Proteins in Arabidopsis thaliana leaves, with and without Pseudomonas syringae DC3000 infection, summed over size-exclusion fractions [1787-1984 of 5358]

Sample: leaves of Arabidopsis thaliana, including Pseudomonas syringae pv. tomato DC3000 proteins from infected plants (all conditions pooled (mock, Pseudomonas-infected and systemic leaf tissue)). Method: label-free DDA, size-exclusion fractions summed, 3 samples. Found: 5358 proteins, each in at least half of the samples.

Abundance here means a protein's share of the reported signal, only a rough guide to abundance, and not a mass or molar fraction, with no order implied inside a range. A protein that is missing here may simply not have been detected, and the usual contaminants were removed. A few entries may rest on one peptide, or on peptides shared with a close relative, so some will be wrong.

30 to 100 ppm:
4-coumarate--CoA ligase 1 (4CL1) [Q42524]; 5-formyltetrahydrofolate cyclo-ligase, mitochondrial (5FCL) [Q8L539]; Iron-sulfur cluster assembly SufBD family protein ABCI8, chloroplastic (ABCI8) [Q9ZS97]; Protein AIG2 C (AIG2C) [Q9MBH1]; Ankyrin repeat domain-containing protein 2B (AKR2B) [Q29Q26]; AP-1 complex subunit mu-2 (AP1M2) [O22715]; Alpha-galactosidase (APSE) [F4JCI4]; Putative L-ascorbate peroxidase 6 (APX6) [Q8GY91]; ADP-ribosylation factor (ARFA1E) [Q9M1P5]; Armadillo repeat only 2 (ARO2) [Q9FKW5]; Actin-related protein 4 (ARP4) [Q84M92]; Ubiquitin-like modifier-activating enzyme 5 (At1g05350) [O23034]; Tropinone reductase homolog At1g07440 (At1g07440) [P0DKI3]; tRNA pseudouridine(55) synthase (At1g20410) [F4HSS8]; Pentatricopeptide repeat-containing protein At1g26460, mitochondrial (At1g26460) [Q9FZD1]; 50S ribosomal protein L34 (At1g29040) [Q8LDL9]; GDSL esterase/lipase At1g29670 (At1g29670) [Q9C7N4]; Berberine bridge enzyme-like 8 (At1g30700) [Q9SA85]; F17F8.22 (At1g30910) [Q9FYH8]; Adenylosuccinate lyase (At1g36280) [Q8GUN7].
At1g43690/F2J6_4 (At1g43690) [Q8VYV0]; At1g44820 (At1g44820) [Q9LPE9]; Pyridoxamine 5'-phosphate oxidase family protein (At1g51560) [Q9C8K8]; Probable aldo-keto reductase 3 (At1g60690) [O22707]; Putative transferase At1g60990, chloroplastic (At1g60990) [Q681Y3]; Ribulose-phosphate 3-epimerase (At1g63290) [Q9C8T3]; Putative gamma-glutamylcyclotransferase (At2g24390) [F4IPN3]; AT2G36360 protein (At2g36360) [Q8RWL1]; glucose-6-phosphate 1-epimerase (At3g01590) [Q9SS96]; Pectin lyase-like superfamily protein (At3g06770) [A0A178VEB5]; AT3g27050/MOJ10_14 (At3g27050) [Q94JV2]; Transducin family protein / WD-40 repeat family protein (At3g33530) [A0A1I9LQ09]; Phosphoglycerate mutase family protein (At3g52155) [A0A1I9LM49]; Protein-ribulosamine 3-kinase, chloroplastic (At3g61080) [Q9LEW8]; Probable pre-mRNA-splicing factor ATP-dependent RNA helicase DEAH2 (At3g62310) [Q9LZQ9]; Glucan endo-1,3-beta-glucosidase 5 (At4g31140) [Q9M088]; Probable protein phosphatase 2C 62 (At4g33500) [Q93V88]; Costars family protein At4g33640 (At4g33640) [Q8LBN7]; Probable ribosome-binding factor A, chloroplastic (At4g34730) [O65693]; Heparanase-like protein 1 (At5g07830) [Q9FF10].
GEM-like protein 5 (At5g13200) [Q9LYV6]; Putative 4-hydroxy-4-methyl-2-oxoglutarate aldolase 2 (At5g16450) [Q9FFE0]; Protein kinase superfamily protein (At5g16810) [Q8GWD0]; 2-alkenal reductase [NAD(P)(+)] (At5g17000) [Q93Z72]; ADP-glucose phosphorylase (At5g18200) [Q9FK51]; Succinate--CoA ligase [ADP-forming] subunit alpha-2, mitochondrial (At5g23250) [Q8LAD2]; Eukaryotic translation initiation factor 3 subunit D (At5g44320) [Q9FKV6]; GDSL esterase/lipase At5g45950 (At5g45950) [Q9FJ41]; ATP synthase subunit delta', mitochondrial (At5g47030) [Q96252]; Transport inhibitor response 1-like protein (At5g49980) [Q9LTX2]; Thylakoid lumenal 15.0 kDa protein 2, chloroplastic (At5g52970) [Q9LVV5]; GTPase ERA-like, chloroplastic (At5g66470) [Q8VZ74]; Protein TAB2 homolog, chloroplastic (ATAB2) [Q9SFB3]; ATP synthase subunit beta (atpD) [Q87TT4] from Pseudomonas syringae; Serine/threonine protein phosphatase 2A regulatory subunit B''beta (B''BETA) [Q5QIT3]; Branched-chain-amino-acid aminotransferase 5, chloroplastic (BCAT5) [Q9FYA6]; Glutamate NMDA receptor subunit epsilon-1, putative (DUF3598) (BFA1) [F4J1U2]; Vacuolar-sorting protein BRO1 (BRO1) [F4HXZ1]; T-complex protein 1 subunit zeta 2 (CCT6B) [Q8L7N0]; Cytidine deaminase 1 (CDA1) [O65896].
GrpE protein homolog (CGE2) [Q9C8X4]; Geranylgeranyl diphosphate reductase, chloroplastic (CHLP) [Q9CA67]; Conserved oligomeric Golgi complex subunit 3 (COG3) [F4HQ84]; Conserved oligomeric Golgi complex subunit 6 (COG6) [Q6NMI3]; Conserved oligomeric Golgi complex subunit 8 (COG8) [Q84K25]; Calreticulin-2 (CRT2) [Q38858]; COP9 signalosome complex subunit 5a (CSN5A) [Q8LAZ7]; Amine oxidase [copper-containing] alpha 2, peroxisomal (CuAOalpha2) [F4IAX0]; DNA damage-binding protein 1a (DDB1A) [Q9M0V3]; Ornithine aminotransferase, mitochondrial (DELTA-OAT) [Q9FNK4]; Phospho-2-dehydro-3-deoxyheptonate aldolase 1, chloroplastic (DHS1) [P29976]; L-lactate dehydrogenase (dl4665w) [O23569]; Alpha-dioxygenase 1 (DOX1) [Q9SGH6]; Ubiquitin domain-containing protein DSK2b (DSK2B) [Q9SII8]; Enoyl-CoA hydratase 2, peroxisomal (ECH2) [Q8VYI3]; NADH dehydrogenase [ubiquinone] iron-sulfur protein 1, mitochondrial (EMB1467) [B9DFQ9]; 3-phosphoshikimate 1-carboxyvinyltransferase (EPSPS) [Q9FVP6]; DCL protein (DUF3223) (F12A12.150) [Q9SNB5]; At3g47000 (F13I12.50) [Q9SD73]; Uncharacterized protein F24G16.140 (F24G16.140) [Q9M1Y7].
soluble epoxide hydrolase (F24M12.40) [Q9SD45]; Oxaloacetate tautomerase FAHD1, mitochondrial (FAHD1) [Q93ZE5]; Fructose-bisphosphate aldolase 4, cytosolic (FBA4) [F4KGQ0]; Glutathione-independent formaldehyde dehydrogenase (fdhA-1) [Q88AD7] from Pseudomonas syringae; Glutathione-independent formaldehyde dehydrogenase (fdhA-2) [Q882F2] from Pseudomonas syringae; Ferritin-4, chloroplastic (FER4) [Q9S756]; RNA-binding KH domain-containing protein (FLK) [A0A1I9LM90]; Flavin-containing monooxygenase FMO GS-OX3 (FMOGS-OX3) [Q9SXE1]; Berberine bridge enzyme-like 4 (FOX2) [Q9FZC5]; Folylpolyglutamate synthase (FPGS1) [F4K2A1]; Cell division protein FtsZ homolog 2-2, chloroplastic (FTSZ2-2) [Q9LXJ0]; Phospholipid hydroperoxide glutathione peroxidase 1, chloroplastic (GPX1) [P52032]; Co-chaperonin GroES (groES) [Q87X13] from Pseudomonas syringae; Monothiol glutaredoxin-S12, chloroplastic (GRXS12) [Q8LBS4]; Monothiol glutaredoxin-S15, mitochondrial (GRXS15) [Q8LBK6]; Glutathione S-transferase U16 (GSTU16) [Q9XIF8]; DExH-box ATP-dependent RNA helicase DExH10 (HEN2) [Q9ZVW2]; Histidine biosynthesis bifunctional protein hisIE, chloroplastic (HISN2) [O82768]; Hydroxymethylglutaryl-CoA synthase (HMGS) [P54873]; Probable thiol methyltransferase 2 (HOL3) [Q6AWU6].
Immune-associated nucleotide-binding protein 8 (IAN8) [P54120]; Isocitrate dehydrogenase [NAD] regulatory subunit 2, mitochondrial (IDH2) [P93032]; Isocitrate dehydrogenase [NAD] catalytic subunit 6, mitochondrial (IDH6) [Q8LG77]; Importin subunit alpha-1 (IMPA1) [Q96321]; Alkaline/neutral invertase E, chloroplastic (INVE) [Q9FK88]; Alba DNA/RNA-binding protein (IRP5) [Q9LP53]; Jacalin-related lectin 5 (JAL5) [Q9ZU23]; 3-isopropylmalate dehydratase small subunit (leuD) [Q884C1] from Pseudomonas syringae; Lon protease homolog 1, mitochondrial (LON1) [P93655]; Non-specific lipid-transfer protein 5 (LTP5) [Q9XFS7]; Methionine aminopeptidase 1A (MAP1A) [Q9SLN5]; AT5g47860/MCA23_20 (MCA23.20) [Q9FIJ5]; Monodehydroascorbate reductase 3 (MDAR3) [Q9SR59]; 1,4-dihydroxy-2-naphthoyl-CoA synthase, peroxisomal (MENB) [Q8GYN9]; Maf-like protein (MJB21.15) [F4K331]; At5g65760 (MPA24.11) [Q1JPM1]; NAD kinase 2, chloroplastic (NADK2) [Q9C5W3]; Pantothenate kinase 2 (PANK2) [Q8L5Y9]; Probable plastid-lipid-associated protein 1, chloroplastic (PAP1) [O81439]; FAD/NAD(P)-binding oxidoreductase family protein (PDE327) [F4JQE2].
Peptide deformylase 1B, chloroplastic/mitochondrial (PDF1B) [Q9FUZ2]; Peroxidase 12 (PER12) [Q96520]; Peroxidase 52 (PER52) [Q9FLC0]; Peroxidase 71 (PER71) [Q43387]; Plastocyanin minor isoform, chloroplastic (PETE) [P11490]; ATP-dependent 6-phosphofructokinase 6 (PFK6) [Q9M076]; Aquaporin PIP2-1 (PIP2-1) [P43286]; Probable pectinesterase/pectinesterase inhibitor 32 (PME32) [Q9LXK7]; Phosphomevalonate kinase, peroxisomal (PMK) [Q9C6T1]; Photosynthetic NDH subunit of subcomplex B 2, chloroplastic (PNSB2) [Q94AQ8]; Serine/threonine protein phosphatase 2A 55 kDa regulatory subunit B alpha isoform (PP2AB1) [Q38821]; Serine/threonine protein phosphatase 2A 55 kDa regulatory subunit B beta isoform (PP2AB2) [Q39247]; Protoporphyrinogen oxidase 1, chloroplastic (PPOX1) [P55826]; ribose-phosphate diphosphokinase (PRS5) [A8MQM3]; Putrescine ABC transporter, periplasmic putrescine-binding protein (PSPTO_5307) [Q87UJ0] from Pseudomonas syringae; Ran-binding protein 1 homolog b (RANBP1B) [Q8RWG8]; Glycine-rich RNA-binding protein 2, mitochondrial (RBG2) [Q9SVM8]; Polyadenylate-binding protein RBP45B (RBP45B) [Q9SAB3]; Cysteine protease RD19A (RD19A) [P43296]; Protein REDUCED CHLOROPLAST COVERAGE 2 (REC2) [F4JKH6].
Bifunctional riboflavin biosynthesis protein RIBA 1, chloroplastic (RIBA1) [P47924]; Large ribosomal subunit protein eL43y (RPL37AC) [Q8RXU5]; Large ribosomal subunit protein eL38z/eL38y (RPL38A) [O22860]; Large ribosomal subunit protein bL12 (rplL) [Q889X9] from Pseudomonas syringae; Large ribosomal subunit protein bL20 (rplT) [P0A159] from Pseudomonas syringae; Large ribosomal subunit protein bL28 (rpmB) [Q88BC8] from Pseudomonas syringae; ADP-ribosyl cyclase/cyclic ADP-ribose hydrolase (RPP5) [A0A1P8B3D0]; Small ribosomal subunit protein eS12y (RPS12C) [Q9SKZ3]; Small ribosomal subunit protein uS19x (RPS15D) [Q9FY64]; Small ribosomal subunit protein uS10y (RPS20B) [Q9STY6]; Small ribosomal subunit protein eS28x (RPS28C) [P34789]; Small ribosomal subunit protein uS7y (RPS5B) [P51427]; Small ribosomal subunit protein uS14 (rpsN) [Q889V8] from Pseudomonas syringae; Aliphatic isothiocyanate resistance protein SaxA (saxA) [Q885H5] from Pseudomonas syringae; Subtilisin-like protease SBT1.8 (SBT1.8) [Q9ZUF6]; Subtilisin-like protease SBT3.13 (SBT3.13) [Q8GUK4]; Serine carboxypeptidase-like 35 (SCPL35) [Q9LEY1]; Serine carboxypeptidase-like 50 (SCPL50) [Q9M9Q6]; Calcium-binding EF-hand family protein (SCS) [Q9T0I9]; Nucleic acid-binding, OB-fold-like protein (SDP) [Q94AJ9].
Protein transport protein SEC13 homolog B (SEC13B) [O64740]; At1g71950 (SPI-1) [Q9C8W7]; Protein SPIRAL1 (SPR1) [Q9SJW3]; Initiation factor 4F subunit (DUF1350) (T18D12_110) [Q9M236]; At5g44730 (T19K24.16) [O48587]; GroES-like zinc-binding alcohol dehydrogenase family protein (T5P19_110) [Q9LXZ4]; Transaldolase (tal) [Q884H4] from Pseudomonas syringae; Tellurium resistance protein TerD (terD) [Q888S2] from Pseudomonas syringae; Phosphomethylpyrimidine synthase, chloroplastic (THIC) [O82392]; Protein TIC110, chloroplastic (TIC110) [Q8LPR9]; Eukaryotic translation initiation factor 3 subunit B (TIF3B1) [Q9C5Z1]; Transketolase-2, chloroplastic (TKL-2) [F4IW47]; Topless-related protein 2 (TPR2) [Q9LRZ0]; Probable alpha,alpha-trehalose-phosphate synthase [UDP-forming] 8 (TPS8) [Q0WUI9]; Transport protein particle (TRAPP) component (TRAPPC6) [Q9CAW4]; Tetratricopeptide repeat (TPR)-like superfamily protein (TRAPPC8) [F4KCQ9]; Tryptophan synthase alpha chain (TRPA1) [O22765]; Triphosphate tunnel metalloenzyme 3 (TTM3) [Q9SIY3]; Tubulin beta-6 chain (TUBB6) [P29514]; Tubulin beta-9 chain (TUBB9) [P29517].
Ureidoglycolate hydrolase (UAH) [Q8VXY9]; Ubiquitin-activating enzyme E1 2 (UBA2) [P92974]; UDP-glycosyltransferase 87A2 (UGT87A2) [O64733]; Probable UMP-CMP kinase 1 (UMK1) [Q8VY84]; Urease accessory protein G (UREG) [O64700]; Vesicle-associated membrane protein 721 (VAMP721) [Q9ZTW3]; WD repeat-containing protein VIP3 (VIP3) [Q9SZQ5]; At1g58270/F19C14_8 (ZW9) [Q9SLV3].

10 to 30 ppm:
Eukaryotic translation initiation factor 2A (At1g73180) [Q9CAT3]; Pyridoxamine 5'-phosphate oxidase family protein (At3g21140) [Q8L637]; Probable protein phosphatase 2C 80 (At5g66720) [Q9LVQ8]; Putative acetyl-CoA carboxylase biotin-containing subunit (BLP2) [Q8GRT9]; Glyceraldehyde-3-phosphate dehydrogenase (gap-1) [Q887K5] from Pseudomonas syringae; (DL)-glycerol-3-phosphatase 1, mitochondrial (GPP1) [F4JTE7]; Non-canonical heme oxygenase HOZ, chloroplastic (HOZ) [Q8LDU1]; Phosphoserine aminotransferase 2, chloroplastic (PSAT2) [Q9SHP0]; Uncharacterized protein (PSPTO_3757) [Q87YN8] from Pseudomonas syringae; UDP-glycosyltransferase 76E11 (UGT76E11) [Q9SNB1].